# TPP1 (Tripeptidyl-peptidase 1) in Homo sapiens (entries 1 to 242 of 1212)

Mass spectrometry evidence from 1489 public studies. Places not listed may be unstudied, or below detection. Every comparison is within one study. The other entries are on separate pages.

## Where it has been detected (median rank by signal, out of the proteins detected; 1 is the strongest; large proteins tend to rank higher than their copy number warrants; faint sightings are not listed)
- cardiac endothelial cells; rank 36 of 8400 (1 study)
- kidney endothelial cells; rank 41 of 8500 (1 study)
- lung endothelial cells; rank 49 of 8500 (1 study)
- blood outgrowth endothelial cells; rank 50 of 8300 (1 study)
- endothelial colony forming cells; rank 61 of 8300 (1 study)
- liver endothelial cells; rank 63 of 8400 (1 study)
- brain endothelial cells; rank 92 of 8500 (1 study)
- induced hepatocytes; rank 90 of 5900 (1 study)
- bile duct; rank 98 of 4600 (1 study)
- ReN-derived astrocytes; rank 71 of 2300 (1 study)
- peripheral blood AML blasts; rank 120 of 5500 (1 study)
- iPSC-derived microglia; rank 120 of 4800 (4 studies, 24 to 1100)
- prostate cancer organoids; rank 150 of 7100 (1 study)
- circulating osteoprogenitor cells; rank 95 of 2900 (1 study)
- adrenal gland; rank 160 of 6300 (3 studies, 120 to 1500)
- choroid plexus organoids; rank 160 of 6300 (1 study)
- LGG275 astrocytoma cells; rank 160 of 5300 (1 study)
- macrophages; rank 150 of 3600 (2 studies, 140 to 160)
- semen; rank 68 of 720 (1 study)
- iPSC-derived endothelial cells; rank 210 of 6700 (1 study)
- tumor-associated macrophages; rank 180 of 4700 (2 studies, 70 to 290)
- AML blasts; rank 210 of 5800 (2 studies, 170 to 250)
- monocyte-derived macrophages; rank 180 of 3900 (10 studies, middle half 130 to 250)
- iPSC-derived macrophages; rank 200 of 4500 (4 studies, 81 to 440)
- aortic valve; rank 180 of 3800 (1 study)
- menstrual blood-derived mesenchymal stem cells; rank 110 of 1300 (1 study)
- adrenal medulla; rank 150 of 2400 (1 study)
- vertebra; rank 240 of 5700 (1 study)
- paraganglioma; rank 190 of 3500 (1 study)
- dentate gyrus; rank 240 of 4900 (1 study)
- HepaRG cells; rank 160 of 2200 (3 studies, 130 to 310)
- oral squamous cell carcinoma; rank 240 of 4600 (1 study)
- hepatocyte-like cells; rank 200 of 3300 (1 study)
- AML cells; rank 270 of 6000 (3 studies, 91 to 410)
- bone marrow; rank 220 of 3800 (2 studies, 120 to 320)
- low-density neutrophils; rank 200 of 3200 (1 study)
- lens capsule; rank 94 of 680 (2 studies, 86 to 100)
- right ventricle myocardium; rank 190 of 2600 (1 study)
- mature monocyte-derived dendritic cells (Homo sapiens with human herpesvirus 1); rank 240 of 3800 (1 study)
- CD8+ T cell clones; rank 210 of 2800 (1 study)
- pelvis bone marrow; rank 290 of 5500 (1 study)
- seminal plasma; rank 110 of 780 (1 study)
- brain organoids (Homo sapiens with Oropouche virus); rank 290 of 5200 (1 study)
- peripheral blood leukocytes; rank 260 of 4100 (1 study)
- interventricular septum; rank 300 of 5400 (1 study)
- rectal cancer; rank 260 of 4000 (1 study)
- HUVEC; rank 320 of 6000 (7 studies, 100 to 1900)
- pancreatic tumor; rank 300 of 5100 (4 studies, 230 to 1600)
- liver metastasis; rank 360 of 7000 (1 study)
- feces (microbial community with Homo sapiens); rank 170 of 1600 (1 study)
- NBL-S cells; rank 270 of 3900 (1 study)
- thoracic aorta; rank 370 of 6800 (1 study)
- monocytes (Homo sapiens with Zika virus); rank 240 of 2800 (1 study)
- pancreatic islets; rank 320 of 4700 (3 studies, 260 to 1800)
- monocyte-derived mature dendritic cells; rank 290 of 3900 (1 study)
- monocyte-derived mature dendritic cells (Homo sapiens with Human alphaherpesvirus 1); rank 300 of 3900 (1 study)
- left ventricle myocardium; rank 240 of 2700 (3 studies, 160 to 380)
- coronary artery endothelial cells; rank 300 of 3900 (4 studies, 120 to 490)
- aqueous humor; rank 130 of 740 (6 studies, 110 to 180)
- vertebra bone marrow; rank 350 of 5400 (1 study)
- primary hepatocytes; rank 340 of 4900 (3 studies, 270 to 400)
- lung adenocarcinoma cells; rank 360 of 5600 (3 studies, 200 to 1300)
- motor cortex; rank 270 of 3000 (1 study)
- iris; rank 260 of 2800 (1 study)
- liver sinusoidal endothelial cells; rank 410 of 6800 (1 study)
- liver; rank 350 of 4700 (19 studies, middle half 260 to 490)
- perirhinal cortex; rank 350 of 4900 (1 study)
- mature monocyte-derived dendritic cells; rank 310 of 3800 (1 study)
- skin tumor; rank 410 of 6500 (1 study)
- BT40 cells; rank 350 of 4600 (1 study)
- head and neck squamous cell carcinoma tumor; rank 500 of 9200 (1 study)
- mature monocyte-derived dendritic cells (Homo sapiens with human herpesvirus 2); rank 320 of 3800 (1 study)
- skull bone marrow; rank 340 of 4300 (1 study)
- tear fluid and conjunctival cells; rank 170 of 1100 (1 study)
- pancreatic neuroendocrine neoplasm; rank 440 of 7000 (1 study)
- sonicate fluid; rank 280 of 2700 (1 study)
- peripheral blood leukemia cells; rank 400 of 5600 (3 studies, 130 to 560)
- monocyte-derived mature dendritic cells (Homo sapiens with Human alphaherpesvirus 2); rank 340 of 3900 (1 study)
- iPSC-derived astrocytes; rank 450 of 6800 (4 studies, 190 to 560)
- CA1 region of hippocampus; rank 400 of 5300 (1 study)
- jejunal mucosa; rank 440 of 6400 (1 study)
- MUTZ-3 cells; rank 360 of 4200 (1 study)
- lung alveoli; rank 230 of 1700 (1 study)
- bone marrow leukemic blasts; rank 260 of 2200 (1 study)
- glioblastoma tumor; rank 320 of 3100 (1 study)
- feces; rank 140 of 610 (1 study)
- bronchoalveolar lavage fluid; rank 260 of 2000 (3 studies, 170 to 410)
- pelvis; rank 430 of 5400 (1 study)
- DKFZ-BT66 cells; rank 440 of 5700 (1 study)
- stratum corneum; rank 350 of 3500 (1 study)
- ovarian tumor; rank 510 of 7300 (3 studies, 380 to 980)
- hepatocytes; rank 360 of 3500 (7 studies, 200 to 550)
- monocyte-derived dendritic cells; rank 280 of 2100 (1 study)
- cardiac fibroblasts; rank 340 of 3200 (2 studies, 240 to 450)
- urine; rank 180 of 810 (14 studies, middle half 130 to 280)
- entorhinal cortex; rank 430 of 4800 (1 study)
- acute myeloid leukemia cells; rank 400 of 4300 (1 study)
- HBLAK cells; rank 300 of 2400 (1 study)
- aortic endothelial cells; rank 490 of 6100 (2 studies, 69 to 910)
- EBC-1 cells; rank 440 of 5000 (2 studies, 370 to 510)
- intestine; rank 310 of 2400 (2 studies, 91 to 520)
- synovial fibroblasts; rank 290 of 2200 (3 studies, 250 to 1500)
- amnion; rank 300 of 2100 (1 study)
- articular cartilage; rank 400 of 3800 (2 studies, 370 to 430)
- 3D intestinal model; rank 210 of 1100 (1 study)
- sensorimotor cortex; rank 370 of 3200 (1 study)
- mature scar; rank 250 of 1400 (1 study)
- middle temporal gyrus; rank 380 of 3200 (1 study)
- skull; rank 430 of 4200 (2 studies, 280 to 590)
- lentoid bodies; rank 620 of 8700 (1 study)
- colorectal tumor; rank 420 of 4000 (5 studies, 300 to 4100)
- medulloblastoma; rank 590 of 7700 (2 studies, 580 to 600)
- THP-1 cells (Homo sapiens with Mycobacterium marinum); rank 380 of 3100 (1 study)
- medulloblastoma tumor; rank 620 of 8300 (1 study)
- amygdala; rank 290 of 1700 (1 study)
- OMM2.5 cells; rank 410 of 3400 (1 study)
- metastatic pancreatic ductal adenocarcinoma tumor; rank 590 of 7000 (1 study)
- bone marrow mesenchymal stromal cells; rank 500 of 4800 (2 studies, 470 to 530)
- right atrial appendage; rank 450 of 3900 (1 study)
- podocytes; rank 350 of 2400 (1 study)
- melanoma; rank 620 of 7300 (3 studies, 240 to 680)
- blood neutrophils; rank 420 of 3500 (10 studies, middle half 330 to 700)
- dermis; rank 360 of 2500 (2 studies, 51 to 680)
- intervertebral disc (Homo sapiens with Mycobacterium tuberculosis); rank 270 of 1400 (1 study)
- monocytes; rank 390 of 2900 (4 studies, 180 to 850)
- Ewing sarcoma cells; rank 630 of 7300 (1 study)
- hTERT-BJ-5ta fibroblasts; rank 350 of 2300 (1 study)
- lung tumor; rank 510 of 4700 (5 studies, 380 to 600)
- placenta; rank 300 of 1600 (3 studies, 140 to 330)
- intestinal organoid monolayers (Homo sapiens with microbial community); rank 590 of 6300 (1 study)
- brainstem; rank 470 of 4000 (1 study)
- THP-1 macrophages; rank 470 of 4000 (10 studies, middle half 280 to 1200)
- pancreatic β-like cell spheroids; rank 370 of 2400 (1 study)
- parietal cortex; rank 460 of 3700 (1 study)
- brain; rank 510 of 4500 (4 studies, 430 to 690)
- carotid artery; rank 360 of 2200 (1 study)
- QH cells; rank 460 of 3500 (1 study)
- breast tumor; rank 450 of 3200 (9 studies, middle half 250 to 570)
- patient-derived tumoroids; rank 640 of 6600 (1 study)
- colon mucosa; rank 490 of 3700 (4 studies, 280 to 520)
- myocardium; rank 430 of 2800 (1 study)
- cerebral cortex; rank 610 of 5500 (5 studies, 370 to 1500)
- hepatocyte spheroids; rank 470 of 3200 (3 studies, 250 to 980)
- QBI-293 cells; rank 690 of 7000 (1 study)
- lung airway cells; rank 320 of 1500 (1 study)
- heart left ventricle; rank 460 of 3100 (5 studies, 360 to 990)
- CD8+ T cells; rank 380 of 2100 (3 studies, 360 to 540)
- femoral artery; rank 510 of 3600 (1 study)
- lung; rank 460 of 3100 (11 studies, middle half 350 to 500)
- vestibular schwannoma; rank 200 of 530 (1 study)
- hepatic progenitor cells; rank 490 of 3400 (1 study)
- vitreous humor; rank 210 of 600 (4 studies, 180 to 390)
- CD34+ bone marrow cells; rank 550 of 4100 (1 study)
- epidermis of skin equivalent; rank 520 of 3700 (1 study)
- platelets; rank 480 of 3100 (7 studies, 270 to 1500)
- thrombus; rank 360 of 1800 (2 studies, 350 to 360)
- MNT-1 cells; rank 650 of 5800 (2 studies, 360 to 940)
- skeletal muscle myotubes; rank 500 of 3400 (2 studies, 230 to 770)
- placenta barrier model; rank 720 of 7000 (1 study)
- Mono-Mac-6 cells; rank 670 of 6000 (1 study)
- high-grade glioma; rank 510 of 3500 (2 studies, 190 to 830)
- thyroid gland; rank 550 of 4000 (3 studies, 310 to 1600)
- NCI-H292 cells; rank 400 of 2000 (1 study)
- T cells; rank 540 of 3700 (5 studies, 320 to 2000)
- articular chondrocytes; rank 560 of 4000 (2 studies, 370 to 740)
- occipital cortex; rank 550 of 3800 (1 study)
- 1411H cells; rank 410 of 2100 (1 study)
- OPM-2 cells; rank 800 of 8100 (1 study)
- hepatic stellate cells; rank 720 of 6400 (1 study)
- frontal cortex; rank 530 of 3500 (6 studies, 220 to 960)
- TT cells; rank 810 of 8100 (1 study)
- U-87 MG cells; rank 780 of 7400 (3 studies, 660 to 960)
- VCaP cells; rank 720 of 6300 (2 studies, 650 to 800)
- colon submucosa/wall; rank 500 of 3000 (1 study)
- neutrophils; rank 500 of 3000 (4 studies, 360 to 920)
- epiretinal membrane; rank 310 of 1200 (1 study)
- HFF-1 cells (Homo sapiens with Monkeypox virus); rank 510 of 3000 (1 study)
- intracranial artery; rank 190 of 420 (1 study)
- OCI-AML3 cells; rank 660 of 5100 (2 studies, 500 to 820)
- UPMM2 cells; rank 510 of 3000 (1 study)
- gastric tumor tissue; rank 360 of 1500 (1 study)
- SNU-423 cells; rank 760 of 6600 (1 study)
- NCI-H660 cells; rank 910 of 9500 (1 study)
- LS180 cells; rank 980 of 11000 (1 study)
- peripheral nerve; rank 200 of 450 (1 study)
- kidney organoids; rank 600 of 3800 (2 studies, 410 to 790)
- iPSC-derived podocytes; rank 570 of 3400 (1 study)
- dermal fibroblasts; rank 720 of 5300 (10 studies, middle half 630 to 1100)
- vertebral bone marrow; rank 270 of 760 (1 study)
- temporal lobe; rank 600 of 3800 (1 study)
- SK-MEL-28 cells; rank 820 of 7000 (2 studies, 560 to 1100)
- glioblastoma; rank 580 of 3400 (8 studies, middle half 480 to 680)
- hippocampus; rank 640 of 4100 (4 studies, 330 to 1300)
- kidney; rank 500 of 2500 (9 studies, middle half 420 to 570)
- dermal lymphatic endothelial cells; rank 680 of 4600 (1 study)
- Hep3B2.1-7 cells; rank 820 of 6600 (1 study)
- colon; rank 660 of 4300 (9 studies, middle half 370 to 1200)
- ovary; rank 610 of 3600 (2 studies, 560 to 650)
- medulla oblongata; rank 550 of 2900 (1 study)
- left ventricle; rank 720 of 5000 (5 studies, 300 to 1100)
- glomerulus; rank 440 of 1800 (5 studies, 110 to 690)
- VL-17A cells; rank 800 of 6100 (1 study)
- ARPE-19 cells; rank 830 of 6600 (2 studies, 390 to 1300)
- urinary bladder; rank 690 of 4600 (1 study)
- H4 cells; rank 730 of 5100 (1 study)
- cardiac organoids; rank 740 of 5200 (2 studies, 700 to 780)
- cytotrophoblast progenitor cells; rank 550 of 2900 (1 study)
- CD34+ hematopoietic stem/progenitor cells; rank 860 of 7000 (1 study)
- gastric tumor stroma; rank 400 of 1500 (1 study)
- bone marrow stromal cells; rank 550 of 2800 (2 studies, 440 to 650)
- thyroid; rank 460 of 1900 (3 studies, 350 to 700)
- induced regulatory T cells; rank 610 of 3500 (1 study)
- THP-1 cells; rank 690 of 4400 (17 studies, middle half 390 to 1800)
- CD3+ T cells; rank 580 of 3100 (1 study)
- tonsil; rank 630 of 3600 (2 studies, 420 to 830)
- pancreatic duct-like organoids; rank 750 of 5200 (2 studies, 350 to 1200)
- chronic lymphocytic leukemia cells; rank 650 of 3800 (3 studies, 270 to 1900)
- microglia; rank 900 of 7200 (1 study)
- colon goblet cells; rank 870 of 6800 (1 study)
- spleen; rank 600 of 3200 (1 study)
- patient-derived glioblastoma cells; rank 680 of 4100 (1 study)
- CD4+ CAR-T cells; rank 760 of 5100 (1 study)
- cerebrospinal fluid; rank 300 of 780 (25 studies, middle half 230 to 380)
- HFF-1 cells; rank 740 of 4700 (4 studies, 430 to 1400)
- bone marrow stromal stem cells; rank 660 of 3700 (1 study)
- substantia nigra; rank 620 of 3200 (4 studies, 320 to 1100)
- gingiva; rank 410 of 1400 (1 study)
- HFF-1 cells (Homo sapiens with Human betaherpesvirus 5); rank 780 of 5100 (1 study)
- tear fluid; rank 540 of 2400 (7 studies, 200 to 2000)
- abdominal aorta; rank 270 of 600 (1 study)
- craniopharyngioma; rank 660 of 3600 (1 study)
- MV4-11 cells; rank 910 of 6700 (5 studies, 780 to 1900)
- limbal epithelial stem cells; rank 710 of 4100 (1 study)
- brainstem organoids; rank 610 of 3000 (1 study)
- 3D intestinal model (Homo sapiens with Entamoeba histolytica); rank 390 of 1200 (1 study)
- UPMD2 cells; rank 630 of 3200 (1 study)
- sputum; rank 480 of 1800 (3 studies, 340 to 1400)
- medulla-derived Silk-Ovarioids; rank 270 of 580 (1 study)
- lung microvascular endothelial cells; rank 770 of 4600 (1 study)
- dental pulp; rank 340 of 870 (1 study)
- white matter; rank 510 of 2000 (6 studies, 370 to 620)
- intervertebral disc; rank 430 of 1400 (1 study)